ATIC (Bifunctional purine biosynthesis protein ATIC), Sus scrofa

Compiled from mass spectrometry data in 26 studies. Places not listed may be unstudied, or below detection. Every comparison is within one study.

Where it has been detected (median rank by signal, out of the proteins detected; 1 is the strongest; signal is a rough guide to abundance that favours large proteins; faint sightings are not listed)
  IPEC-J2 cells (Sus scrofa with Salmonella enterica) | no. 170 of 2100 (1 study)
  pancreatic ductal organoids | no. 420 of 8300 (1 study)
  IPEC-J2 cells | no. 250 of 2000 (1 study)
  liver | no. 380 of 3700 (2 studies, 360 to 400)
  pituitary gland | no. 640 of 6400 (1 study)
  granulosa cells | no. 650 of 3700 (2 studies, 520 to 780)
  pancreas | no. 920 of 6500 (2 studies, 750 to 1100)
  kidney | no. 710 of 3300 (1 study)
  endometrium | no. 920 of 5100 (1 study)
  breast | no. 680 of 2200 (1 study)
  left atrium | no. 1100 of 5200 (1 study)
  jejunum (Sus scrofa domesticus with Porcine epidemic diarrhea virus) | no. 550 of 1300 (1 study)
  anterior pituitary cells | no. 1300 of 6400 (1 study)
  right atrium | no. 1200 of 5200 (1 study)
  airway leukocytes | no. 810 of 2400 (1 study)
  caudate nucleus | no. 1200 of 5100 (1 study)
  jejunum | no. 640 of 1300 (1 study)
  right ventricle | no. 1300 of 5000 (1 study)
  cerebral cortex | no. 1200 of 4600 (1 study)
  left ventricle | no. 1300 of 5000 (1 study)
  peripheral blood mononuclear cells | no. 1000 of 2800 (1 study)
  lung | no. 1400 of 4200 (2 studies, 900 to 1800)
  longissimus dorsi muscle | no. 1600 of 5100 (1 study)
  small intestine submucosa | no. 900 of 1300 (1 study)
  lung | no. 2100 of 4600 (1 study)
  skeletal muscle | no. 1700 of 3000 (1 study)
  heart | no. 1600 of 2400 (1 study)
  lung upper lobe | no. 1800 of 2900 (1 study)
  lung lower lobe | no. 1900 of 3200 (1 study)

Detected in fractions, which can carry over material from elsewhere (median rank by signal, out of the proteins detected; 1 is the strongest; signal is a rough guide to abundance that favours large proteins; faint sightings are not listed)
  liver, cytosol | no. 210 of 1300 (1 study)
  liver, microsomes | no. 360 of 1800 (1 study)
  kidney, cytosol | no. 360 of 1600 (1 study)

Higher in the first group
  Duchenne muscular dystrophy model (DMD exon 52 deletion) vs wild type, in skeletal muscle (tibialis cranialis) of 3.5-month-old pigs: 1.6-fold (n=3)

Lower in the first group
  6 months vs 0 months old, large-body Lijiang pigs, in longissimus dorsi muscle of large-body Lijiang pigs: 4-fold (n=3)
  6 months vs 0 months old, small-body Lijiang pigs, in longissimus dorsi muscle of small-body Lijiang pigs: 5.2-fold (n=3)